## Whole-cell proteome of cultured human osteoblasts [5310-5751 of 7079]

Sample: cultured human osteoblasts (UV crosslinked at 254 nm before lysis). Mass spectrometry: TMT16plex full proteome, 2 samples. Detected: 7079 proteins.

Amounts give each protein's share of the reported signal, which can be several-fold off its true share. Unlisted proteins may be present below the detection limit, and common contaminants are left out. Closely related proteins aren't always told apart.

Rank	Gene name	Description	Share (ppm)	Detected in
5310	ICMT	Protein-S-isoprenylcysteine O-methyltransferase	19	2/2
5311	NFU1	NFU1 iron-sulfur cluster scaffold homolog, mitochondrial	19	2/2
5312	FOXRED2	FAD-dependent oxidoreductase domain-containing protein 2	19	2/2
5313	PAXX	Protein PAXX	19	2/2
5314	SHROOM2	Protein Shroom2	19	2/2
5315	CHST3	Carbohydrate sulfotransferase 3	19	2/2
5316	CRADD	Death domain-containing protein CRADD	19	2/2
5317	ERAL1	GTPase Era, mitochondrial	19	2/2
5318	AHDC1	Transcription factor Gibbin	19	2/2
5319	CNGA3	Cyclic nucleotide-gated channel alpha-3	19	2/2
5320	KCTD5	BTB/POZ domain-containing protein KCTD5	19	2/2
5321	FADS1	Acyl-CoA (8-3)-desaturase	19	2/2
5322	GPS2	G protein pathway suppressor 2	19	2/2
5323	CNPY2	Protein canopy homolog 2	19	2/2
5324	KIF22	Kinesin-like protein	19	2/2
5325	SMARCD1	SWI/SNF-related matrix-associated actin-dependent regulator of chromatin subfamily D member 1	19	2/2
5326	MOCS2	Molybdopterin synthase catalytic subunit	19	2/2
5327	PPP3CB	Serine/threonine-protein phosphatase 2B catalytic subunit beta isoform	19	2/2
5328	TPRG1L	Tumor protein p63-regulated gene 1-like protein	19	2/2
5329	ASDURF	ASNSD1 upstream open reading frame protein	19	1/2
5330	TBX2	T-box transcription factor TBX2	19	2/2
5331	DEPTOR	DEP domain-containing mTOR-interacting protein	19	1/2
5332	ZBTB8OS	Protein archease	19	2/2
5333	ZDHHC7	Palmitoyltransferase ZDHHC7	19	2/2
5334	RPP14	Ribonuclease P protein subunit p14	19	2/2
5335	EXT2	Exostosin-2	19	2/2
5336	CHD9	Chromodomain-helicase-DNA-binding protein 9	19	2/2
5337	HELQ	Helicase POLQ-like	19	2/2
5338	JUNB	Transcription factor JunB	19	2/2
5339	RASSF1	Ras association domain-containing protein 1	19	2/2
5340	DDX11	ATP-dependent DNA helicase DDX11	19	2/2
5341	CARNMT1	Carnosine N-methyltransferase	19	2/2
5342	HPF1	Histone PARylation factor 1	19	2/2
5343	WDR76	WD repeat-containing protein 76	19	2/2
5344	ZSWIM8	Zinc finger SWIM domain-containing protein 8	19	2/2
5345	COIL	Coilin	19	2/2
5346	RFX5	DNA-binding protein RFX5	18	2/2
5347	REXO1	RNA exonuclease 1 homolog	18	2/2
5348	NCS1	Neuronal calcium sensor 1	18	2/2
5349	BAD	Bcl2-associated agonist of cell death	18	2/2
5350	MTHFR	Methylenetetrahydrofolate reductase (NADPH)	18	2/2
5351	CEP41	Centrosomal protein of 41 kDa	18	2/2
5352	SMAD2	Mothers against decapentaplegic homolog 2	18	2/2
5353	MGAT4B	Alpha-1,3-mannosyl-glycoprotein 4-beta-N-acetylglucosaminyltransferase B	18	2/2
5354	GPALPP1	GPALPP motifs-containing protein 1	18	2/2
5355	TEFM	Transcription elongation factor, mitochondrial	18	2/2
5356	BCAR3	Breast cancer anti-estrogen resistance protein 3	18	2/2
5357	NCBP2	Nuclear cap-binding protein subunit 2	18	2/2
5358	ATG2A	Autophagy-related protein 2 homolog A	18	2/2
5359	NT5C3B	7-methylguanosine phosphate-specific 5'-nucleotidase	18	2/2
5360	MCAT	Malonyl-CoA-acyl carrier protein transacylase, mitochondrial	18	2/2
5361	TXNDC12	Thioredoxin domain-containing protein 12	18	2/2
5362	SEC61A2	Protein transport protein Sec61 subunit alpha isoform 2	18	2/2
5363	NAA80	N-alpha-acetyltransferase 80	18	2/2
5364	PHF2	Lysine-specific demethylase PHF2	18	2/2
5365	PEX1	Peroxisome biogenesis factor 1	18	2/2
5366	GLA	Alpha-galactosidase A	18	2/2
5367	GTF2H3	General transcription factor IIH subunit 3	18	2/2
5368	CYB561	Cytochrome b561	18	2/2
5369	SCAF1	Splicing factor, arginine/serine-rich 19	18	2/2
5370	TK1	Thymidine kinase, cytosolic	18	2/2
5371	ZBTB11	Zinc finger and BTB domain-containing protein 11	18	2/2
5372	CSNK1E	Casein kinase I isoform epsilon	18	2/2
5373	MED8	Mediator of RNA polymerase II transcription subunit 8	18	2/2
5374	ATPAF1	ATP synthase mitochondrial F1 complex assembly factor 1	18	2/2
5375	ATF6	Cyclic AMP-dependent transcription factor ATF-6 alpha	18	2/2
5376	TOMM20	Mitochondrial import receptor subunit TOM20 homolog	18	2/2
5377	CCNY	Cyclin-Y	18	2/2
5378	ERCC4	DNA repair endonuclease XPF	18	2/2
5379	PSMG3	Proteasome assembly chaperone 3	18	2/2
5380	B4GALT4	Beta-1,4-galactosyltransferase 4	18	2/2
5381	CARD19	Caspase recruitment domain-containing protein 19	18	2/2
5382	CENPI	Centromere protein I	18	2/2
5383	ZHX2	Zinc fingers and homeoboxes protein 2	18	2/2
5384	TAF7	Transcription initiation factor TFIID subunit 7	18	2/2
5385	ERCC5	DNA repair protein-complementing XP-G cells	18	2/2
5386	DNAJC15	DnaJ homolog subfamily C member 15	18	2/2
5387	FPGS	Folylpolyglutamate synthase, mitochondrial	18	2/2
5388	MTIF3	Translation initiation factor IF-3, mitochondrial	18	2/2
5389	ABL2	Tyrosine-protein kinase ABL2	18	2/2
5390	INPP5K	Inositol polyphosphate 5-phosphatase K	18	2/2
5391	SLC1A4	Neutral amino acid transporter A	18	2/2
5392	TNFAIP3	Tumor necrosis factor alpha-induced protein 3	18	2/2
5393	MMGT1	ER membrane protein complex subunit 5	18	2/2
5394	ZNF512B	Zinc finger protein 512B	18	2/2
5395	FRMD4A	FERM domain-containing protein 4A	18	2/2
5396	FBXO28	F-box only protein 28	18	2/2
5397	OSBPL6	Oxysterol-binding protein-related protein 6	18	2/2
5398	RFK	Riboflavin kinase	18	2/2
5399	NCKAP5L	Nck-associated protein 5-like	18	2/2
5400	SEPT5	Septin-5	18	2/2
5401	GMPR	GMP reductase 1	18	2/2
5402	DHX35	Probable ATP-dependent RNA helicase DHX35	18	2/2
5403	ANTXR1	Anthrax toxin receptor 1	18	2/2
5404	SLC25A32	Solute carrier family 25 member 32	18	2/2
5405	TTC39B	Tetratricopeptide repeat protein 39B	18	2/2
5406	RBKS	Ribokinase	18	2/2
5407	BANP	Protein BANP	18	2/2
5408	AAMDC	Mth938 domain-containing protein	18	2/2
5409	DGCR8	Microprocessor complex subunit DGCR8	18	2/2
5410	BTBD9	BTB/POZ domain-containing protein 9	18	2/2
5411	ZNF629	Zinc finger protein 629	18	2/2
5412	H3BN98	40S ribosomal protein S15a	18	1/2
5413	RHBDF1	Inactive rhomboid protein 1	18	2/2
5414	GXYLT1	Glucoside xylosyltransferase 1	18	2/2
5415	CYTH3	Cytohesin-3	18	2/2
5416	ADAT1	tRNA-specific adenosine deaminase 1	18	2/2
5417	ATP5ME	ATP synthase F(0) complex subunit e, mitochondrial	18	2/2
5418	TBL1X	F-box-like/WD repeat-containing protein TBL1X	18	2/2
5419	FOXK2	Forkhead box protein K2	18	2/2
5420	PDZRN3	E3 ubiquitin-protein ligase PDZRN3	18	2/2
5421	NEFM	Neurofilament medium polypeptide	18	2/2
5422	PTDSS2	Phosphatidylserine synthase 2	17	2/2
5423	BUB1	Mitotic checkpoint serine/threonine-protein kinase BUB1	17	2/2
5424	RPS27	Small ribosomal subunit protein eS27	17	2/2
5425	METTL16	Methyltransferase-like protein 16	17	2/2
5426	TIA1	Nucleolysin TIA-1 isoform p40	17	2/2
5427	RBSN	Rabenosyn-5	17	2/2
5428	SMCR8	Guanine nucleotide exchange protein SMCR8	17	2/2
5429	MUL1	Mitochondrial ubiquitin ligase activator of NFKB 1	17	2/2
5430	DXO	Decapping and exoribonuclease protein	17	2/2
5431	PARP12	Protein mono-ADP-ribosyltransferase PARP12	17	2/2
5432	MINDY3	Ubiquitin carboxyl-terminal hydrolase MINDY-3	17	2/2
5433	POLG	DNA polymerase subunit gamma-1	17	2/2
5434	POLR1D	DNA-directed RNA polymerases I and III subunit RPAC2	17	2/2
5435	PDZD8	PDZ domain-containing protein 8	17	2/2
5436	SPPL2A	Signal peptide peptidase-like 2A	17	2/2
5437	SNX25	Sorting nexin-25	17	1/2
5438	RTN4IP1	NAD(P)H oxidoreductase RTN4IP1, mitochondrial	17	2/2
5439	PPP4R3B	Serine/threonine-protein phosphatase 4 regulatory subunit 3B	17	2/2
5440	ABCB8	Mitochondrial potassium channel ATP-binding subunit	17	2/2
5441	MELTF	Melanotransferrin	17	2/2
5442	NUMB	Protein numb homolog	17	2/2
5443	E2F3	Transcription factor E2F3	17	1/2
5444	LARP1B	La-related protein 1B	17	2/2
5445	ICAM1	Intercellular adhesion molecule 1	17	2/2
5446	FEZ2	Fasciculation and elongation protein zeta-2	17	2/2
5447	COL11A2	Collagen alpha-2(XI) chain	17	2/2
5448	ARID5B	AT-rich interactive domain-containing protein 5B	17	2/2
5449	SPTBN2	Spectrin beta chain, non-erythrocytic 2	17	2/2
5450	GRAMD1A	GRAM domain-containing protein 1A	17	2/2
5451	AP3B2	AP-3 complex subunit beta-2	17	2/2
5452	SLC38A10	Solute carrier family 38 member 10	17	2/2
5453	VLDLR	Very low-density lipoprotein receptor	17	2/2
5454	MED20	Mediator of RNA polymerase II transcription subunit 20	17	2/2
5455	ZEB1	Zinc finger E-box-binding homeobox 1	17	2/2
5456	ARHGAP11A	Rho GTPase-activating protein 11A	17	2/2
5457	RAB5IF	GEL complex subunit OPTI	17	2/2
5458	GPX1	Glutathione peroxidase	17	2/2
5459	MLF2	Myeloid leukemia factor 2	17	2/2
5460	MIS18A	Protein Mis18-alpha	17	2/2
5461	AHCYL2	Adenosylhomocysteinase 3	17	2/2
5462	CLIC3	Chloride intracellular channel protein 3	17	2/2
5463	NADK	NAD kinase	17	2/2
5464	AURKA	Aurora kinase A	17	2/2
5465	METTL9	Methyltransferase-like protein 9	17	2/2
5466	MAP3K3	Mitogen-activated protein kinase kinase kinase 3	17	2/2
5467	PHACTR4	Phosphatase and actin regulator 4	17	2/2
5468	TAPBP	Tapasin	17	2/2
5469	UTP23	rRNA-processing protein UTP23 homolog	17	2/2
5470	SLC37A4	Glucose-6-phosphate exchanger SLC37A4	17	2/2
5471	ELP4	Elongator complex protein 4	17	2/2
5472	ITPA	Inosine triphosphate pyrophosphatase	17	2/2
5473	CACUL1	CDK2-associated and cullin domain-containing protein 1	17	2/2
5474	POMGNT2	Protein O-linked-mannose beta-1,4-N-acetylglucosaminyltransferase 2	17	2/2
5475	UBQLN2	Ubiquilin-2	17	2/2
5476	PDK1	[Pyruvate dehydrogenase (acetyl-transferring)] kinase isozyme 1, mitochondrial	17	2/2
5477	WASF3	Actin-binding protein WASF3	17	2/2
5478	BAG4	BAG family molecular chaperone regulator 4	17	2/2
5479	ZNF768	Zinc finger protein 768	17	2/2
5480	SH3BP5L	SH3 domain-binding protein 5-like	17	2/2
5481	CDC37L1	Hsp90 co-chaperone Cdc37-like 1	17	2/2
5482	YIF1B	Protein YIF1B	17	2/2
5483	TMEM223	Transmembrane protein 223	17	2/2
5484	SLC25A40	Mitochondrial glutathione transporter SLC25A40	17	2/2
5485	WDR81	WD repeat-containing protein 81	17	2/2
5486	TSC22D4	TSC22 domain family protein 4	17	2/2
5487	UBE2J2	Ubiquitin-conjugating enzyme E2 J2	17	2/2
5488	B4DLN1	Mitochondrial dicarboxylate carrier	17	2/2
5489	CCDC9B	Coiled-coil domain-containing protein 9B	17	2/2
5490	TAF9B	Transcription initiation factor TFIID subunit 9B	17	2/2
5491	XPR1	Solute carrier family 53 member 1	17	2/2
5492	TMEM65	Transmembrane protein 65	17	2/2
5493	KLHDC4	Kelch domain-containing protein 4	17	2/2
5494	PCDHGB5	Protocadherin gamma-B5	17	2/2
5495	PCIF1	mRNA (2'-O-methyladenosine-N(6)-)-methyltransferase	16	2/2
5496	TRAFD1	TRAF-type zinc finger domain-containing protein 1	16	2/2
5497	ARRB2	Beta-arrestin-2	16	2/2
5498	DNAJC5	DnaJ homolog subfamily C member 5	16	1/2
5499	BRI3BP	BRI3-binding protein	16	2/2
5500	AHR	Aryl hydrocarbon receptor	16	2/2
5501	ULK3	Serine/threonine-protein kinase ULK3	16	2/2
5502	UPRT	Uncharacterized protein	16	2/2
5503	METTL1	tRNA (guanine-N(7)-)-methyltransferase	16	2/2
5504	GPATCH11	G patch domain-containing protein 11	16	2/2
5505	NUDT15	Nucleotide triphosphate diphosphatase NUDT15	16	2/2
5506	ORC5	Origin recognition complex subunit 5	16	2/2
5507	KBTBD2	Kelch repeat and BTB domain-containing protein 2	16	2/2
5508	SIPA1	Signal-induced proliferation-associated protein 1	16	2/2
5509	DDHD2	Triacylglycerol hydrolase DDHD2	16	2/2
5510	SLC7A1	High affinity cationic amino acid transporter 1	16	2/2
5511	FANCG	Fanconi anemia group G protein	16	2/2
5512	ETNK1	Ethanolamine kinase 1	16	2/2
5513	DVL1	Segment polarity protein dishevelled homolog DVL-1	16	2/2
5514	USP12	Ubiquitin carboxyl-terminal hydrolase 12	16	2/2
5515	HAX1	HCLS1-associated protein X-1	16	2/2
5516	C7orf50	Cholesin	16	2/2
5517	MITD1	MIT domain-containing protein 1	16	2/2
5518	GALNS	N-acetylgalactosamine-6-sulfatase	16	2/2
5519	RAB11FIP1	Rab11 family-interacting protein 1	16	2/2
5520	MYPN	Myopalladin	16	2/2
5521	CEP192	Centrosomal protein of 192 kDa	16	2/2
5522	RAB28	Ras-related protein Rab-28	16	2/2
5523	ZFAND2B	AN1-type zinc finger protein 2B	16	2/2
5524	MED4	Mediator of RNA polymerase II transcription subunit 4	16	2/2
5525	FBXO5	F-box only protein 5	16	2/2
5526	ASNSD1	Asparagine synthetase domain-containing protein 1	16	1/2
5527	KAZN	Kazrin	16	2/2
5528	MTG1	Mitochondrial ribosome-associated GTPase 1	16	2/2
5529	SMPD1	Sphingomyelin phosphodiesterase	16	2/2
5530	SLC35A4	SLC35A4 upstream open reading frame protein	16	2/2
5531	FHIP2B	FHF complex subunit HOOK-interacting protein 2B	16	2/2
5532	ZC3H8	Zinc finger CCCH domain-containing protein 8	16	2/2
5533	SENP1	Sentrin-specific protease 1	16	2/2
5534	BACH1	Transcription regulator protein BACH1	16	2/2
5535	BNC2	Zinc finger protein basonuclin-2	16	2/2
5536	GGA3	ADP-ribosylation factor-binding protein GGA3	16	2/2
5537	DPH6	Diphthine--ammonia ligase	16	2/2
5538	CPSF4	Cleavage and polyadenylation specificity factor subunit 4	16	2/2
5539	MDFIC	MyoD family inhibitor domain-containing protein	16	2/2
5540	ZHX1	Zinc fingers and homeoboxes protein 1	16	2/2
5541	MAST4	Microtubule-associated serine/threonine-protein kinase 4	16	2/2
5542	SCAI	Protein SCAI	16	2/2
5543	FAM3A	Protein FAM3A	16	2/2
5544	EAPP	E2F-associated phosphoprotein	16	2/2
5545	ARL10	ADP-ribosylation factor-like protein 10	16	2/2
5546	SAV1	Protein salvador homolog 1	16	2/2
5547	PTPRJ	Receptor-type tyrosine-protein phosphatase eta	16	2/2
5548	SENP6	Sentrin-specific protease 6	16	2/2
5549	PALMD	Palmdelphin	16	2/2
5550	ANKIB1	Ankyrin repeat and IBR domain-containing protein 1	16	2/2
5551	MRPL41	Large ribosomal subunit protein mL41	16	2/2
5552	FAM83D	Chromosome 20 open reading frame 129	16	2/2
5553	TMEM9	Transmembrane protein 9	16	2/2
5554	NDUFAF5	Arginine-hydroxylase NDUFAF5, mitochondrial	16	2/2
5555	MAD2L2	Mitotic spindle assembly checkpoint protein MAD2B	16	2/2
5556	C12orf43	Chromosome 12 open reading frame 43, isoform CRA_a	16	2/2
5557	CLSPN	Claspin	16	2/2
5558	OAS2	2'-5'-oligoadenylate synthase 2	16	2/2
5559	TRAF7	E3 ubiquitin-protein ligase TRAF7	16	2/2
5560	B4GALT7	Beta-1,4-galactosyltransferase 7	16	1/2
5561	SLC35E1	Solute carrier family 35 member E1	16	2/2
5562	SLC38A9	Sodium-coupled neutral amino acid transporter 9	16	2/2
5563	SNX14	Sorting nexin-14	16	2/2
5564	PHC3	Polyhomeotic-like protein 3	16	2/2
5565	LRP10	Low-density lipoprotein receptor-related protein 10	16	2/2
5566	SLC2A3	Solute carrier family 2, facilitated glucose transporter member 3	16	1/2
5567	SNX11	Sorting nexin-11	16	2/2
5568	TENM2	Teneurin-2	16	2/2
5569	NHP2	H/ACA ribonucleoprotein complex subunit 2	16	2/2
5570	HMCES	Embryonic stem cell-specific 5-hydroxymethylcytosine-binding protein	16	2/2
5571	DUSP11	RNA/RNP complex-1-interacting phosphatase	16	2/2
5572	ZNF609	Zinc finger protein 609	16	2/2
5573	POLR1G	DNA-directed RNA polymerase I subunit RPA34	15	2/2
5574	NOTCH1	Neurogenic locus notch homolog protein 1	15	2/2
5575	RAB11B	Ras-related protein Rab-11B	15	2/2
5576	POLB	DNA polymerase beta	15	2/2
5577	DNASE1L1	Deoxyribonuclease-1-like 1	15	2/2
5578	PJA2	E3 ubiquitin-protein ligase Praja-2	15	2/2
5579	CEP85	Centrosomal protein of 85 kDa	15	2/2
5580	AGA	N(4)-(beta-N-acetylglucosaminyl)-L-asparaginase	15	2/2
5581	FGD1	FYVE, RhoGEF and PH domain-containing protein 1	15	2/2
5582	KLHDC2	Kelch domain-containing protein 2	15	2/2
5583	GMNN	Geminin	15	2/2
5584	PRR11	Proline-rich protein 11	15	2/2
5585	ULBP2	UL16-binding protein 2	15	1/2
5586	GSTA4	Glutathione S-transferase A4	15	2/2
5587	USP40	Ubiquitin carboxyl-terminal hydrolase 40	15	2/2
5588	CCM2	Cerebral cavernous malformations 2 protein	15	2/2
5589	GTPBP2	GTP-binding protein 2	15	2/2
5590	STYXL2	Serine/threonine/tyrosine-interacting-like protein 2	15	1/2
5591	SATB2	DNA-binding protein SATB2	15	2/2
5592	PASK	PAS domain-containing serine/threonine-protein kinase	15	2/2
5593	FOXO3	Forkhead box protein O3	15	2/2
5594	CDKL5	Cyclin-dependent kinase-like 5	15	2/2
5595	NAAA	N-acylethanolamine-hydrolyzing acid amidase	15	2/2
5596	OLFML2B	Olfactomedin-like protein 2B	15	2/2
5597	SMG5	Nonsense-mediated mRNA decay factor SMG5	15	2/2
5598	HAUS2	HAUS augmin-like complex subunit 2	15	2/2
5599	TIMM29	Mitochondrial import inner membrane translocase subunit Tim29	15	2/2
5600	HLA-E	HLA class I histocompatibility antigen, alpha chain E	15	2/2
5601	PBLD	MAWD binding protein, isoform CRA_d	15	2/2
5602	SLC39A11	Zinc transporter ZIP11	15	2/2
5603	WASF1	Actin-binding protein WASF1	15	2/2
5604	PFKFB2	6-phosphofructo-2-kinase/fructose-2,6-bisphosphatase 2	15	2/2
5605	KIFAP3	Kinesin-associated protein 3	15	2/2
5606	VPS13D	Vacuolar protein sorting-associated protein 13D	15	2/2
5607	ZNF618	Zinc finger protein 618	15	2/2
5608	TEX30	Testis-expressed protein 30	15	2/2
5609	CDK5RAP1	Mitochondrial tRNA methylthiotransferase CDK5RAP1	15	2/2
5610	UCK1	Uridine-cytidine kinase 1	15	2/2
5611	GABARAPL1	Gamma-aminobutyric acid receptor-associated protein-like 1	15	2/2
5612	FERRY3	Ferry endosomal RAB5 effector complex subunit 3	15	2/2
5613	NOM1	Nucleolar MIF4G domain-containing protein 1	15	2/2
5614	IBA57	Iron-sulfur cluster assembly factor IBA57, mitochondrial	15	2/2
5615	IMPACT	Protein IMPACT	15	2/2
5616	ZNF574	HCG1643764, isoform CRA_b	15	2/2
5617	RUNX2	Runt-related transcription factor 2	15	2/2
5618	ZNF462	Zinc finger protein 462	15	2/2
5619	ZNF143	Zinc finger protein 143	15	1/2
5620	TUBGCP5	Gamma-tubulin complex component	15	2/2
5621	RRN3	RNA polymerase I-specific transcription initiation factor RRN3	15	2/2
5622	ITGA10	Integrin alpha-10	15	2/2
5623	PRKRIP1	PRKR-interacting protein 1	15	2/2
5624	COL18A1	Collagen alpha-1(XVIII) chain	15	2/2
5625	VIMP	Selenoprotein S	15	2/2
5626	CHKA	Choline kinase alpha	15	2/2
5627	FAM8A1	Protein FAM8A1	15	2/2
5628	SPIRE1	Protein spire homolog 1	15	2/2
5629	TRMU	Mitochondrial tRNA-specific 2-thiouridylase 1	15	2/2
5630	CEP44	Centrosomal protein of 44 kDa	15	2/2
5631	PTX3	Pentraxin-related protein PTX3	15	1/2
5632	STEEP1	STING ER exit protein	15	2/2
5633	TMOD2	Tropomodulin 2 (Neuronal), isoform CRA_a	15	2/2
5634	SLBP	Histone RNA hairpin-binding protein	15	2/2
5635	CDK13	Cyclin-dependent kinase 13	15	2/2
5636	TSEN34	tRNA-splicing endonuclease subunit Sen34	15	2/2
5637	TAF5	Transcription initiation factor TFIID subunit 5	15	2/2
5638	AS3MT	Arsenite methyltransferase	15	2/2
5639	COMMD8	COMM domain-containing protein 8	15	2/2
5640	TYW3	tRNA wybutosine-synthesizing protein 3 homolog	15	2/2
5641	UBE2F	NEDD8-conjugating enzyme UBE2F	15	2/2
5642	CCNDBP1	Cyclin-D1-binding protein 1	15	2/2
5643	GINS1	DNA replication complex GINS protein PSF1	15	2/2
5644	ADCY9	Adenylate cyclase type 9	15	2/2
5645	LRIF1	Ligand-dependent nuclear receptor-interacting factor 1	15	2/2
5646	CNOT7	CCR4-NOT transcription complex subunit 7	15	2/2
5647	JRK	Jerky protein homolog	15	2/2
5648	RCOR3	REST corepressor 3	15	2/2
5649	ACOT11	Acyl-coenzyme A thioesterase 11	15	2/2
5650	NDUFA5	NADH dehydrogenase [ubiquinone] 1 alpha subcomplex subunit 5	15	2/2
5651	MCM10	MCM10 minichromosome maintenance deficient 10 (S. cerevisiae), isoform CRA_b	15	2/2
5652	TUBGCP6	Gamma-tubulin complex component 6	15	2/2
5653	SFXN2	Sideroflexin-2	15	2/2
5654	DIPK2A	Divergent protein kinase domain 2A	15	2/2
5655	RAPGEF2	Rap guanine nucleotide exchange factor 2	15	2/2
5656	PLSCR1	Phospholipid scramblase 1	15	1/2
5657	SAAL1	Protein SAAL1	15	2/2
5658	TFAP4	Transcription factor AP-4	15	2/2
5659	MAP3K6	Mitogen-activated protein kinase kinase kinase 6	15	2/2
5660	MNT	Max-binding protein MNT	15	2/2
5661	SEPHS2	Selenide, water dikinase 2	15	2/2
5662	CLSTN1	Calsyntenin-1	15	2/2
5663	EIF1	Eukaryotic translation initiation factor 1	15	2/2
5664	BRD1	Bromodomain-containing protein 1	15	2/2
5665	ARHGEF11	Rho guanine nucleotide exchange factor 11	15	2/2
5666	MED24	Mediator of RNA polymerase II transcription subunit 24	15	2/2
5667	NSMCE2	E3 SUMO-protein ligase NSE2	15	2/2
5668	SLC12A6	Solute carrier family 12 member 6	15	2/2
5669	TIMM13	Mitochondrial import inner membrane translocase subunit Tim13	14	2/2
5670	FBXO21	F-box only protein 21	14	2/2
5671	DAXX	Death domain-associated protein 6	14	2/2
5672	SLC5A6	Sodium-dependent multivitamin transporter	14	2/2
5673	ZDHHC13	Palmitoyltransferase ZDHHC13	14	2/2
5674	PHLPP1	PH domain leucine-rich repeat-containing protein phosphatase 1	14	2/2
5675	SAMD9L	Sterile alpha motif domain-containing protein 9-like	14	2/2
5676	FUCA1	Tissue alpha-L-fucosidase	14	2/2
5677	RECQL5	ATP-dependent DNA helicase Q5	14	2/2
5678	VPS72	Vacuolar protein sorting-associated protein 72 homolog	14	2/2
5679	TOX4	TOX high mobility group box family member 4	14	2/2
5680	SRPX	Sushi repeat-containing protein SRPX	14	2/2
5681	COBLL1	Cordon-bleu protein-like 1	14	2/2
5682	UBE2G1	Ubiquitin-conjugating enzyme E2 G1	14	2/2
5683	TCTN3	Chromosome 10 open reading frame 61	14	2/2
5684	GPRIN1	G protein-regulated inducer of neurite outgrowth 1	14	2/2
5685	TBC1D25	TBC1 domain family member 25	14	2/2
5686	RAD1	Cell cycle checkpoint protein RAD1	14	2/2
5687	DHDDS	Dehydrodolichyl diphosphate synthase complex subunit DHDDS	14	2/2
5688	CEP152	Centrosomal protein of 152 kDa	14	2/2
5689	SNX7	Sorting nexin-7	14	2/2
5690	C5orf24	UPF0461 protein C5orf24	14	2/2
5691	PSEN1	Presenilin	14	2/2
5692	MYO9A	Unconventional myosin-IXa	14	2/2
5693	MLYCD	Malonyl-CoA decarboxylase, mitochondrial	14	2/2
5694	PUDP	Pseudouridine-5'-phosphatase	14	2/2
5695	BAP1	Ubiquitin carboxyl-terminal hydrolase	14	2/2
5696	COA1	Cytochrome c oxidase assembly factor 1 homolog	14	2/2
5697	RAP2C	Ras-related protein Rap-2c	14	2/2
5698	DNAJC17	DnaJ homolog subfamily C member 17	14	2/2
5699	PDLIM3	PDZ and LIM domain protein 3	14	2/2
5700	DNAJB14	DnaJ homolog subfamily B member 14	14	2/2
5701	TMEM97	Sigma intracellular receptor 2	14	2/2
5702	ATP8B1	Phospholipid-transporting ATPase IC	14	2/2
5703	TIMM9	Mitochondrial import inner membrane translocase subunit Tim9	14	2/2
5704	NHSL1	NHS-like protein 1	14	2/2
5705	PLPP6	Polyisoprenoid diphosphate/phosphate phosphohydrolase PLPP6	14	2/2
5706	DENND5A	DENN domain-containing protein 5A	14	2/2
5707	CHAF1A	Chromatin assembly factor 1 subunit A	14	2/2
5708	ZNF280C	Zinc finger protein 280C	14	2/2
5709	DERPC	Decreased expression in renal and prostate cancer protein	14	2/2
5710	MAGI1	Membrane-associated guanylate kinase, WW and PDZ domain-containing protein 1	14	2/2
5711	CEP76	Centrosomal protein of 76 kDa	14	2/2
5712	EPB41L5	Band 4.1-like protein 5	14	2/2
5713	SPRED1	Sprouty-related, EVH1 domain-containing protein 1	14	2/2
5714	CHEK1	Serine/threonine-protein kinase Chk1	14	2/2
5715	STX6	Syntaxin-6	14	2/2
5716	GNPTAB	N-acetylglucosamine-1-phosphotransferase subunits alpha/beta	14	2/2
5717	RPA3	Replication protein A 14 kDa subunit	14	2/2
5718	NDEL1	Nuclear distribution protein nudE-like 1	14	2/2
5719	SEPN1	Selenoprotein N	14	2/2
5720	RBM45	RNA-binding protein 45	14	2/2
5721	PDRG1	p53 and DNA damage-regulated protein 1	14	2/2
5722	HAS2	Hyaluronan synthase 2	14	1/2
5723	SLC31A1	High affinity copper uptake protein 1	14	2/2
5724	TPRKB	EKC/KEOPS complex subunit TPRKB	14	2/2
5725	KCTD15	BTB/POZ domain-containing protein KCTD15	14	2/2
5726	PUS3	tRNA pseudouridine(38/39) synthase	14	2/2
5727	DCAF6	DDB1- and CUL4-associated factor 6	14	2/2
5728	CNNM4	Metal transporter CNNM4	14	2/2
5729	JPH2	Junctophilin-2	14	2/2
5730	KAT6A	Histone acetyltransferase	14	2/2
5731	DHTKD1	2-oxoadipate dehydrogenase complex component E1	14	2/2
5732	GPATCH1	G patch domain-containing protein 1	14	2/2
5733	BBS2	Bardet-Biedl syndrome 2 protein homolog	14	2/2
5734	MRPL53	Large ribosomal subunit protein mL53	14	2/2
5735	CEBPZOS	Protein CEBPZOS	14	2/2
5736	ENTPD4	Ectonucleoside triphosphate diphosphohydrolase 4	14	2/2
5737	RETREG2	Reticulophagy regulator 2	14	1/2
5738	USP33	Ubiquitin carboxyl-terminal hydrolase 33	14	2/2
5739	SMAD5	Mothers against decapentaplegic homolog 5	14	2/2
5740	SLC7A6	Y+L amino acid transporter 2	14	2/2
5741	CDH6	Cadherin-6	14	2/2
5742	SEPT6	Septin 6, isoform CRA_b	14	2/2
5743	MT-ND4	NADH-ubiquinone oxidoreductase chain 4	14	2/2
5744	COQ6	Ubiquinone biosynthesis monooxygenase COQ6, mitochondrial	14	2/2
5745	SFXN4	Sideroflexin-4	14	2/2
5746	NOCT	Nocturnin	14	2/2
5747	ATF6B	Cyclic AMP-dependent transcription factor ATF-6 beta	14	2/2
5748	GTPBP8	GTP-binding protein 8	14	2/2
5749	METTL17	Ribosome assembly protein METTL17, mitochondrial	14	2/2
5750	NKIRAS1	NF-kappa-B inhibitor-interacting Ras-like protein 1	14	2/2
5751	hCG_2043426	HCG2043426, isoform CRA_b	14	2/2